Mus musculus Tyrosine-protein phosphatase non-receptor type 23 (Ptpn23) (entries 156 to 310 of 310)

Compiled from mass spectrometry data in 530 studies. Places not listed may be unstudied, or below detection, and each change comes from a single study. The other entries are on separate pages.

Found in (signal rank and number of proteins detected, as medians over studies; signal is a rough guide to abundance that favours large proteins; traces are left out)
• lens  rank 1800 of 3100 (2 studies, 1700 to 1900)
• retina  rank 2200 of 4800 (7 studies, 770 to 3300)
• lymph node T cells  rank 2700 of 7000 (1 study)
• activated CD4+ T cells  rank 2200 of 4600 (2 studies, 2000 to 2400)
• hepatocytes  rank 2800 of 7700 (2 studies, 840 to 4800)
• pancreatic epithelial cells  rank 2400 of 5400 (1 study)
• natural killer cells  rank 2200 of 4600 (2 studies, 1800 to 2600)
• muscle stem cells  rank 2500 of 5900 (2 studies, 2200 to 2800)
• small cell lung cancer cells  rank 2500 of 5700 (1 study)
• CGR8 cells  rank 2600 of 6000 (1 study)
• alveolar type 2 cells  rank 2100 of 3700 (1 study)
• peritoneal mast cells  rank 2300 of 4700 (1 study)
• C2C12 myotubes  rank 2100 of 3700 (4 studies, 1500 to 2600)
• Th17 cells  rank 2300 of 4600 (2 studies, 2100 to 2500)
• right ventricle  rank 2500 of 5100 (1 study)
• gastric epithelial cells  rank 2300 of 4400 (1 study)
• T-cell blasts  rank 2300 of 4100 (1 study)
• blastocyst  rank 2400 of 4400 (3 studies, 1700 to 2900)
• cancer-associated fibroblasts  rank 2600 of 5500 (1 study)
• forebrain excitatory neurons  rank 2400 of 4700 (1 study)
• stomach  rank 3100 of 7700 (3 studies, 2800 to 3100)
• BMA3.1A7 cells  rank 2700 of 5500 (1 study)
• cardiac outflow tract  rank 2800 of 6200 (1 study)
• pluripotent stem cells  rank 3000 of 7000 (1 study)
• spleen  rank 3000 of 7000 (10 studies, middle half 2200 to 3900)
• jejunum  rank 3000 of 6700 (2 studies, 2200 to 3700)
• primary hepatocytes  rank 2600 of 4900 (2 studies, 2200 to 2900)
• MEF cells  rank 2600 of 5100 (1 study)
• colon epithelium (Mus musculus with Citrobacter rodentium)  rank 2900 of 6300 (1 study)
• hippocampal CA pyramidal cell layer  rank 2200 of 3800 (1 study)
• MIN6 cells  rank 2800 of 5600 (2 studies, 1800 to 3700)
• aorta  rank 2500 of 4400 (3 studies, 2400 to 2700)
• paw skin  rank 3100 of 6900 (2 studies, 3000 to 3200)
• ventral tegmental area  rank 2100 of 3200 (1 study)
• colon (Mus musculus with Citrobacter rodentium)  rank 2600 of 4700 (1 study)
• left atrium  rank 2700 of 5300 (2 studies, 2300 to 3100)
• brown adipose tissue  rank 2700 of 5400 (4 studies, 1400 to 3300)
• heart  rank 2300 of 3700 (9 studies, middle half 1600 to 3300)
• spinal cord  rank 2200 of 3500 (3 studies, 2100 to 2900)
• cortico-hippocampal neurons  rank 2400 of 3800 (1 study)
• IMG microglial cells  rank 3400 of 7700 (2 studies, 3300 to 3400)
• mast cells  rank 3100 of 6600 (1 study)
• Hoxb8-derived macrophages  rank 2800 of 5100 (2 studies, 2000 to 3500)
• liver  rank 2900 of 5700 (50 studies, middle half 1900 to 3600)
• KPK cells  rank 2300 of 3700 (1 study)
• right atrium  rank 2900 of 5500 (2 studies, 2300 to 3500)
• distal colon  rank 3000 of 6000 (1 study)
• thoracic aorta  rank 3500 of 7900 (1 study)
• proximal colon  rank 3000 of 5900 (1 study)
• circle of Willis  rank 2500 of 4000 (1 study)
• thymus  rank 3500 of 7900 (2 studies, 3300 to 3700)
• RAW264.7 cells  rank 2900 of 5300 (3 studies, 1600 to 3300)
• kidney tubules  rank 3100 of 6100 (2 studies, 3100 to 3200)
• dentate gyrus granule cell layer  rank 2400 of 3700 (1 study)
• submandibular gland  rank 2400 of 3600 (1 study)
• CD8+ T cells  rank 3400 of 6700 (11 studies, middle half 2000 to 3700)
• splenic red pulp macrophages  rank 3400 of 6400 (1 study)
• peritoneal exudate cells  rank 2900 of 4700 (1 study)
• AML cells  rank 3200 of 5600 (1 study)
• sublingual gland  rank 2600 of 3900 (1 study)
• adipose tissue  rank 3500 of 6500 (1 study)
• intestinal crypts  rank 2800 of 4100 (1 study)
• preMegE bone marrow progenitors  rank 2800 of 4200 (1 study)
• gonadal adipose tissue  rank 3500 of 6400 (1 study)
• left ventricle  rank 3200 of 5100 (2 studies, 2600 to 3700)
• large intestine  rank 3800 of 7300 (1 study)
• T cells  rank 3700 of 6800 (2 studies, 3500 to 3900)
• CD4+ T cells  rank 3800 of 7100 (6 studies, 2200 to 4800)
• ileum  rank 3500 of 6100 (1 study)
• intestine  rank 4100 of 7600 (3 studies, 2000 to 4200)
• Hoxb8 progenitor cells  rank 3200 of 4800 (1 study)
• bone marrow  rank 4100 of 7600 (2 studies)
• J774A.1 cells  rank 3700 of 5900 (1 study)
• intestinal epithelial cells  rank 4100 of 7300 (1 study)
• subcutaneous white adipose tissue  rank 3800 of 6100 (3 studies, 2800 to 4300)
• marginal zone B cells  rank 3400 of 4900 (1 study)
• splenic marginal zone B cells  rank 3400 of 4900 (1 study)
• skeletal muscle  rank 4300 of 7500 (2 studies, 4100 to 4400)
• small intestine  rank 4200 of 6900 (1 study)

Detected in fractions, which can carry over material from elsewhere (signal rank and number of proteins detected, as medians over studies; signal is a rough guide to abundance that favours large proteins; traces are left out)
• primary myoblasts, cytoplasm  rank 250 of 3800 (1 study)
• striatum synaptosomes, synaptosomes  rank 420 of 2500 (1 study)
• dermal microvascular endothelial cells, extracellular vesicles  rank 640 of 3300 (1 study)
• frontal cortex, synaptosomes  rank 630 of 3000 (1 study)
• cerebral cortex, synaptoneurosomes  rank 1100 of 8600 (1 study)
• MH-S cells, extracellular vesicles  rank 840 of 4300 (1 study)
• astrocytes, culture medium  rank 760 of 3400 (1 study)
• hippocampus, cytosol  rank 1200 of 7800 (1 study)
• cerebral cortex, cytosol  rank 1300 of 8200 (1 study)
• stem cells, chromatin  rank 950 of 4600 (1 study)
• embryonic stem cells, chromatin  rank 1300 of 7900 (1 study)
• bone marrow, cytoplasm  rank 1300 of 7300 (1 study)
• C2C12 cells, cytoplasm  rank 1400 of 6900 (1 study)
• epiblast stem cells, chromatin  rank 1100 of 4000 (1 study)
• cerebral cortex, synaptosomes  rank 1500 of 6400 (2 studies, 1400 to 1500)
• brain, synaptoneurosomes  rank 1300 of 4300 (1 study)
• hippocampus, synaptosomes  rank 1600 of 6400 (2 studies, 1400 to 1800)
• liver, cytoplasm  rank 1900 of 6600 (1 study)

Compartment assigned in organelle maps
• cytoplasm  liver

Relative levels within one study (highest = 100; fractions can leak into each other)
• cultured microglia 100, BV-2 cells 67, microglia 31
• brain 100, lung 83, stomach 67, kidney 65, down to heart 36
• dorsal spinal cord 100, sciatic nerve 33, dorsal root ganglion 15, paw skin 12
• fractions of neural stem cells: whole 100, cytosol 90, nucleus 23
• fractions of 4T1 cells: small extracellular vesicles 100, large extracellular vesicles 77, blebbisomes 47, 2800 g pellet 44, down to motile vesicles 32

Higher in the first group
• activated vs naive — primary B cells from mouse lymph nodes — 1.6x (n=3)
• anti-CD40 + IL-4 (40 h) vs naive — B cells purified from lymph nodes of adult C57BL/6 mice — 1.7x (n=3)
• anti-IgM + IL-4 (40 h) vs naive — B cells purified from lymph nodes of adult C57BL/6 mice — 2.1x (n=3)
• mTOR inhibitor (5 days) vs normal E4.5 — single pre-implantation mouse embryos — 1.6x (n=4)
• LPS (24 h) vs untreated, in wild type cells — immortalized adult-derived mouse microglial (IMG) cells — 1.7x (n=3)
• unilateral ureteral obstruction vs sham operation — kidney of adult mice — 2.3x (n=5)
• sepsis-associated acute kidney injury vs sepsis without kidney injury, both 24 h after LPS — kidney of adult male C57BL/6 mice — 1.5x (n=6)
• ischemia-reperfusion injury vs sham, both on control diet — kidney of male mice — 1.5x (n=3)
• high-fat diet, L-NAME and chronic hypoxia vs standard chow diet — left ventricle of adult mice — 1.5x (n=5)
• hepatocyte Tsc1 knockout with RagA GTP vs wild type — livers of adult female mice after 24 h fasting — 1.6x (n=4)
• liver-specific Lonp1 knockout vs wild type — liver of mice — 1.7x (n=3)
• lean-mouse adipocyte EVs (ultracentrifugation) vs vehicle — SILAC heavy-labelled mouse MIN6 insulinoma cells — 1.9x (n=4)
• obese-mouse adipocyte EVs (ultracentrifugation) vs vehicle — SILAC heavy-labelled mouse MIN6 insulinoma cells — 1.8x (n=4)
• 4F mini-oocytes (day 21) vs in vivo fully grown oocytes — oocyte-like cells (mini-oocytes) induced in culture from mouse embryonic stem cells vs fully grown oocytes collected from ovaries of mice — 1.9x (n=3)
• 8F mini-oocytes (day 21) vs in vivo fully grown oocytes — oocyte-like cells (mini-oocytes) induced in culture from mouse embryonic stem cells vs fully grown oocytes collected from ovaries of mice — 1.9x (n=3)
• CpG vs mock — MutuDC dendritic cell line from mouse — 1.5x (n=3)
• valinomycin vs vehicle — mouse NIH-3T3 fibroblasts — 2.2x (n=3)
• 24 h 2D culture of primary hepatocytes vs whole liver — primary hepatocytes isolated from liver of adult male C57BL/6NTac mice and 2D-cultured vs liver of adult male C57BL/6NTac mice — quantified only in Cultured 24 h (n=8)
• Ube2h conditional knockout (Vav1-Cre) vs wild type — sorted blood reticulocytes of mice — 1.3x (n=3)
• p300/CBP double knockout (day 5) vs wild type — tibialis anterior skeletal muscle of adult mice — 1.7x (n=3)

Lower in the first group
• LPS (48 h) vs untreated, wild type — bone marrow-derived macrophages from mice — 3.5x (n=3)
• wild-type C. rodentium-attached cells (6 dpi) vs uninfected — EpCAM+ colonic epithelial cells sorted from distal colon of C57BL/6 mice — 1.3x (n=3)
• CRM12 C. rodentium-attached cells (6 dpi) vs uninfected — EpCAM+ colonic epithelial cells sorted from distal colon of C57BL/6 mice — 1.4x (n=3)
• CYLD-deficient vs wild-type, day 3 of reprogramming — mouse embryonic fibroblasts and early iPSC colonies during reprogramming with Yamanaka factors — 1.5x (n=3)
• CYLD-deficient vs wild-type, day 4 of reprogramming — mouse embryonic fibroblasts and early iPSC colonies during reprogramming with Yamanaka factors — 1.9x (n=3)
• wild-type Citrobacter rodentium infection vs uninfected — intestinal epithelial cells isolated from the colon of mice — 1.4x (n=2)
• postnatal day 15 vs day 10 — oocytes isolated from mouse ovaries — 1.5x (n=6)

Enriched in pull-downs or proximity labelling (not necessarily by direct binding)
• anti-GR pull-down vs IgG pull-down, in wild-type cells — anti-GR ChIP pull-downs from mouse embryonic fibroblasts — quantified only in wild-type GR (n=3)
• BirA*-Roquin-1 pull-down vs BirA* alone — streptavidin pull-downs of BirA*-fusion proximity labeling in mouse embryonic fibroblasts (MEFs) — 2.4x (n=4)
• ATG7(1) pull-down vs empty vector pull-down — anti-FLAG pull-downs from Atg7 knockout mouse embryonic fibroblasts — 2.3x (n=3)
• BirA*-LPP proximity labelling vs BirA* alone — streptavidin pull-downs of biotinylated proteins from mouse im-PSC-C2 pancreatic fibroblasts — 2.2x (n=3)
• BirA*-TRIP6 proximity labelling vs BirA* alone — streptavidin pull-downs of biotinylated proteins from mouse im-PSC-C2 pancreatic fibroblasts — 2.1x (n=3)
• BirA*-p130Cas proximity labelling vs BirA* alone — streptavidin pull-downs of biotinylated proteins from mouse im-PSC-C2 pancreatic fibroblasts — 2.8x (n=3)

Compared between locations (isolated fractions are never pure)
• MoVes vs small EVs — extracellular vesicles from mouse 4T1 breast cancer cells — 2.6x lower (n=3)
• MoVes vs large EVs — extracellular vesicles from mouse 4T1 breast cancer cells — 2.7x lower (n=3)
• brain capillary fraction vs whole brain lysate — Mus musculus — 2.1x lower (n=4)
• dorsal spinal cord vs dorsal root ganglia — Mus musculus — 6.7x higher (n=6)
• kidney vs brain — Mus musculus — 1.4x lower (n=2)
• kidney vs brain — Mus musculus — 1.3x lower (n=2)
• left atrium vs left ventricle — heart tissue of mice — 1.7x higher (n=3)
• liver vs brain — Mus musculus — 1.4x lower (n=2)
• liver vs brain — Mus musculus — 1.7x lower (n=2)
• nucleus vs whole cell input — mouse neural stem cells — 4.2x lower (n=4)
• nucleus vs cytosol — mouse neural stem cells — 3.9x lower (n=4)
• exosomes vs parental cell lysate — Mus musculus T-cell blasts — 2.7x higher (n=3)

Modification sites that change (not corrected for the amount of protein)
• S1178 phosphorylation (Q6PB44): TrkC D240A;D242A knock-in vs wild type — cortex of 4-6 week-old mice — 1.7x lower (n=4)
• S1179 phosphorylation (Q6PB44): 30 min of epiblast-like cell induction vs untreated — mouse embryonic stem cells (E14TG2a) differentiated towards epiblast-like cells — quantified only in 30 min (n=4)
• S1179 phosphorylation (Q6PB44): 6 h of epiblast-like cell induction vs untreated — mouse embryonic stem cells (E14TG2a) differentiated towards epiblast-like cells — quantified only in 6 h (n=4)
• S1179 phosphorylation (Q6PB44): 72 h of epiblast-like cell induction vs untreated — mouse embryonic stem cells (E14TG2a) differentiated towards epiblast-like cells — quantified only in 72 h (n=4)
• T1187 phosphorylation (Q6PB44): dexamethasone vs untreated, both insulin-stimulated — mouse 3T3-L1 adipocytes differentiated in culture — 1.9x lower (n=4)
• T1187 phosphorylation (Q6PB44): dexamethasone vs untreated, both unstimulated — mouse 3T3-L1 adipocytes differentiated in culture — 2x lower (n=4)
• T744 phosphorylation (Q6PB44): Fgfr2 lacking exon 18 vs full-length Fgfr2 — mouse NMuMG mammary epithelial cells stably expressing the indicated construct — quantified only in Fgfr2-FL (n=4)